# Caenorhabditis elegans Cystatin cpi-2 (cpi-2) [G5ECM9]

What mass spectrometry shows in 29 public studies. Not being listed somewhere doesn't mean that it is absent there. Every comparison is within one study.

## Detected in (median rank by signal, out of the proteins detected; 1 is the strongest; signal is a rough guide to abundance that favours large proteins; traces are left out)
dauer larva — rank 220 of 3100 (1 study)
adult worm — rank 290 of 2100 (1 study)
whole worm — rank 350 of 1400 (1 study)
embryo — rank 440 of 1900 (1 study)
whole organism — rank 720 of 4100 (6 studies, 460 to 1500)
whole body — rank 820 of 4900 (8 studies, middle half 640 to 900)
L4 larva — rank 1100 of 6000 (1 study)
larva — rank 940 of 3300 (1 study)
whole animal — rank 1400 of 4700 (4 studies, 590 to 2100)
gonad — rank 1400 of 2500 (1 study)
gravid adult — rank 1600 of 3400 (1 study)
intestine — rank 1400 of 2100 (1 study)
young adult — rank 2600 of 5200 (2 studies, 2400 to 2700)

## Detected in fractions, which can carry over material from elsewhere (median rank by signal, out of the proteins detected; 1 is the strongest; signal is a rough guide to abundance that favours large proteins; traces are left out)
whole-animal lysate, soluble fraction — rank 230 of 4000 (1 study)
L4 larva, mitochondria — rank 1600 of 5900 (1 study)

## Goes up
adult day 10 vs adult day 1, in single whole adult Caenorhabditis elegans worms: 7-fold (n=10)
adult day 5 vs adult day 1, in single whole adult Caenorhabditis elegans worms: 4.3-fold (n=11)
adult day 10 vs adult day 5, in single whole adult Caenorhabditis elegans worms: 1.5-fold (n=10)
day 6 vs day 0, wild type, in insoluble protein aggregates from Caenorhabditis elegans: 5.5-fold (n=3)
day 5 vs day 1 of adulthood, wild type, in whole adult C. elegans worms: 2.4-fold (n=4)
day 15 vs day 1 of adulthood, wild type, in whole adult C. elegans worms: 1.7-fold (n=4)
daf-2(e1370) vs wild type, both at day 15 of adulthood, in whole adult C. elegans worms: 2.1-fold (n=4)
adult day 12 vs adult day 2, both control RNAi, in whole adult Caenorhabditis elegans worms fed E. coli HT115: 2-fold (n=5)
cisplatin (300 ug/ml, 6 h) vs untreated, in 1-day-old adult Caenorhabditis elegans wild-type worms: 1.3-fold (n=4)

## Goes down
mobility class C vs mobility class A, in single whole aged Caenorhabditis elegans worms: 2.2-fold (n=10)
mobility class C vs mobility class B, in single whole aged Caenorhabditis elegans worms: 2.4-fold (n=10)
L3 larvae (exiting dauer) vs dauer larvae, in whole daf-2(e1370) mutant Caenorhabditis elegans larvae: 7.9-fold (n=3)
rpn-6 RNAi vs empty vector RNAi, in whole day 5 adult Caenorhabditis elegans worms: quantified only in Vector RNAi (n=3)